# IgLON family member 5 (IGLON5) in Homo sapiens

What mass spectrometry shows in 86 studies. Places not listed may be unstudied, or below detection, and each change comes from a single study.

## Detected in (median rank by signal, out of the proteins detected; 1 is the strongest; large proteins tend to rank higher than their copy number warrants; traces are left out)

- cerebrospinal fluid [no. 520 of 1100 (13 studies, middle half 400 to 670)]
- temporal cortex [no. 1200 of 4800 (2 studies, 1100 to 1400)]
- spinal cord [no. 520 of 820 (1 study)]
- urine [no. 860 of 1500 (4 studies, 550 to 1200)]
- cerebellum [no. 1400 of 3700 (5 studies, 690 to 2000)]
- brain organoids (Homo sapiens with Oropouche virus) [no. 1900 of 5200 (1 study)]
- iPSC-derived cortical neurons [no. 1900 of 5500 (2 studies, 1500 to 2400)]
- midbrain organoids [no. 1300 of 2500 (1 study)]
- brainstem [no. 1700 of 4000 (1 study)]
- prefrontal cortex [no. 2600 of 8500 (1 study)]
- iPSC-derived midbrain dopaminergic neurons [no. 2400 of 6800 (2 studies, 1700 to 3000)]
- entorhinal cortex [no. 2000 of 4800 (1 study)]
- CA1 region of hippocampus [no. 2200 of 5300 (1 study)]
- iPSC-derived neurons [no. 2600 of 7500 (2 studies, 1800 to 3400)]
- cerebral cortex [no. 2300 of 5500 (3 studies, 2000 to 2500)]
- perirhinal cortex [no. 2300 of 4900 (1 study)]
- induced neurons [no. 2900 of 7600 (3 studies, 700 to 4400)]
- cortical organoids [no. 2300 of 4900 (3 studies, 2000 to 2400)]
- substantia nigra [no. 2300 of 5000 (2 studies, 1900 to 2700)]
- olfactory bulb [no. 2000 of 3300 (1 study)]
- iPSC-derived dopaminergic neurons [no. 3200 of 8800 (1 study)]
- cerebral organoids [no. 2900 of 6800 (5 studies, 2400 to 3500)]
- parietal cortex [no. 2100 of 3700 (1 study)]
- brain [no. 2000 of 3200 (2 studies, 1500 to 2600)]
- hippocampal graft (Homo sapiens with Mus musculus) [no. 3300 of 7600 (1 study)]
- hippocampus [no. 2500 of 4200 (3 studies, 2200 to 2700)]
- pluripotent stem cell-derived neurons [no. 2500 of 4100 (1 study)]
- temporal lobe [no. 2400 of 3800 (1 study)]
- white matter [no. 3400 of 6900 (1 study)]
- iPSC-derived neural cells [no. 3900 of 8300 (1 study)]
- SH-SY5Y cells [no. 3500 of 6500 (3 studies, 900 to 4100)]
- induced pluripotent stem cells [no. 3900 of 7800 (5 studies, 2900 to 6400)]
- iPSC-derived cardiomyocytes [no. 4300 of 8600 (2 studies, 3300 to 5300)]
- HepG2 cells [no. 4300 of 7800 (1 study)]
- HaCaT cells [no. 4700 of 8400 (1 study)]
- iPSC-derived neuronal cells [no. 4600 of 7600 (1 study)]
- medulloblastoma [no. 4500 of 7200 (1 study)]
- hESC-derived organoids [no. 5000 of 7200 (1 study)]

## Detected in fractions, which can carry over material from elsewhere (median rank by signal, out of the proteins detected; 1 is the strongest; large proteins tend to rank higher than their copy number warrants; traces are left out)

- SH-SY5Y cells, cell surface [no. 320 of 2300 (1 study)]
- NLF cells, plasma membrane [no. 960 of 4300 (1 study)]
- neuroblastoma xenograft, plasma membrane [no. 1200 of 4300 (1 study)]
- IMR-5 cells, plasma membrane [no. 1300 of 4500 (1 study)]
- angular gyrus, sarkosyl-insoluble fraction [no. 1900 of 7500 (1 study)]

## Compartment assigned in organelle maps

- plasma membrane [U2OS cells, iNeurons]

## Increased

- day 25 vs day 0 of differentiation, in human cerebral organoids derived from stem cells: 3.5× (n=4)
- day 43 vs day 0 of differentiation, in human cerebral organoids derived from stem cells: 1.8× (n=4)
- day 70 vs day 0 of differentiation, in human cerebral organoids derived from stem cells: 1.9× (n=4)
- 14 days of differentiation (PBS) vs undifferentiated, in human neural stem cells differentiated in culture for 14 days vs human neural stem cells in culture: quantified only in PBS (n=3)
- Ngn2-induced neurons (18 days) vs hiPSCs, in human hiPSC-derived Ngn2-induced neurons vs human hiPSCs: 14× (n=2)
- day 1 vs day 0 of neuronal differentiation, in H9 human embryonic stem cells differentiating into induced neurons by NGN2 induction: 1.3× (n=2)
- 9 days of differentiation vs undifferentiated iPSCs, in human iPSC-derived NGN2-induced glial-free excitatory neurons (igNeurons) differentiated from iPSCs: quantified only in Day 9 (n=3)
- day 40 neurons vs undifferentiated iPSCs, in human iPSC-derived NGN2-induced glial-free excitatory neurons (igNeurons) differentiated from iPSCs: quantified only in Day 40 (n=3)
- day 14 of neuronal induction vs undifferentiated iPSCs, in human iPSC-derived cells carrying doxycycline-inducible NGN2, cultured feeder-free: 3.4× (n=3)
- day 14 of neuronal differentiation vs undifferentiated iPSCs, in human KOLF2.1J iPSCs differentiated into neurons in culture: 4.2× (n=5)
- day 21 of neuronal differentiation vs undifferentiated iPSCs, in human KOLF2.1J iPSCs differentiated into neurons in culture: 11× (n=5)
- day 28 of neuronal differentiation vs undifferentiated iPSCs, in human KOLF2.1J iPSCs differentiated into neurons in culture: 11× (n=5)
- day 13 of differentiation vs day 0 iPSCs, in human Ff-I01 iPSCs differentiated into hepatocyte-like cells in 2D culture: 1.6× (n=3)
- day 17 of differentiation vs day 0 iPSCs, in human Ff-I01 iPSCs differentiated into hepatocyte-like cells in 2D culture: 1.9× (n=2)
- day 34 vs day 22 of differentiation, in kidney organoids differentiated from human induced pluripotent stem cells: 5× (n=3)
- retinoic acid in 10% FBS for 6 days vs undifferentiated, in human SH-SY5Y neuroblastoma cells: 3.2× (n=3)
- retinoic acid then retinoic acid plus TPA in 10% FBS for 6 days vs undifferentiated, in human SH-SY5Y neuroblastoma cells: 1.7× (n=3)
- retinoic acid in 3% FBS for 6 days vs undifferentiated, in human SH-SY5Y neuroblastoma cells: 2.4× (n=3)

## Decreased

- embryoid body differentiation vs undifferentiated stem cells, in embryoid bodies differentiated from human HS980 embryonic stem cells vs human HS980 embryonic stem cells: 1.5× (n=3)
- induced hepatocytes vs iPSCs, both control, in induced hepatocytes differentiated from human iPSCs in culture vs human induced pluripotent stem cells: quantified only in iPSC control (n=5)
- day 4 vs day 0 of neuronal differentiation, in H9 human embryonic stem cells differentiating into induced neurons by NGN2 induction: 2.6× (n=2)
- day 6 vs day 0 of neuronal differentiation, in H9 human embryonic stem cells differentiating into induced neurons by NGN2 induction: 3.5× (n=2)
- day 8 vs day 0 of neuronal differentiation, in H9 human embryonic stem cells differentiating into induced neurons by NGN2 induction: 3.6× (n=2)
- day 10 vs day 0 of neuronal differentiation, in H9 human embryonic stem cells differentiating into induced neurons by NGN2 induction: 2.7× (n=2)
- day 12 vs day 0 of neuronal differentiation, in H9 human embryonic stem cells differentiating into induced neurons by NGN2 induction: 2× (n=2)
- day 60 vs day 5 of maturation, wild type, in human iPSC-derived cardiomyocytes: quantified only in WT day 5 (n=3)
- iPSC-derived endothelial cells (day 21) vs undifferentiated iPSCs, in human iPSC-derived endothelial cells vs human induced pluripotent stem cells: quantified only in iPSC (n=3)
- day 3 of neuronal differentiation vs undifferentiated iPSCs, in human KOLF2.1J iPSCs differentiated into neurons in culture: quantified only in day 0 (n=5)
- day 21 of differentiation vs day 0 iPSCs, in human Ff-I01 iPSCs differentiated into hepatocyte-like cells in 2D culture: 2× (n=3)
- recipients 4 weeks after transplantation vs donors before transplantation, in urine of people in living kidney transplantation: 3.4× (n=23)
- recipients 1 year after transplantation vs donors before transplantation, in urine of people in living kidney transplantation: 2.2× (n=4)

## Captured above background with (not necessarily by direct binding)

- N-terminally FLAG-HA-tagged FAM98A pull-down vs parental cells without construct, in anti-FLAG pull-downs from human HEK Flp-In T-REx 293 cells: 2.9× (n=3)
- surface-biotinylated capture vs control capture, hypoxia, in streptavidin pull-downs from patient-derived glioblastoma culture U3017MG: quantified only in Surface hypoxia (n=3)
- endocytosed biotinylated capture vs control capture, hypoxia, in streptavidin pull-downs from patient-derived glioblastoma culture U3017MG: quantified only in Endocytosed hypoxia (n=3)

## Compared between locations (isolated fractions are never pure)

- density fraction 4 (endo-lysosomal-enriched EVs) vs fraction 1 (plasma membrane-enriched EVs), in extracellular vesicles isolated by density gradient from postmortem brain tissue of individuals with Alzheimer's disease: 1.9× lower (n=8)
- isolated cerebral vessels vs bulk cortical tissue, in cortical brain tissue of healthy adult humans: 4.2× lower (n=4)
- HUVECs vs iPSCs, in Homo sapiens: quantified only in iPSC (n=3)
- nucleus vs cytosol, in human neural stem cells: 1.7× higher (n=4)
- spinal cord vs cerebral cortex, in formalin-fixed paraffin-embedded mid-gestation human fetal brain tissue (14-16 gestational weeks): quantified only in spinal cord (n=6)

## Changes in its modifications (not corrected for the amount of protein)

- S311 phosphorylation (A6NGN9): kinase-dead DYRK1A(K188R)-SFB vs wild-type DYRK1A-SFB overexpression, in human RPE-1 retinal pigment epithelial cells: 1.4× lower (n=4)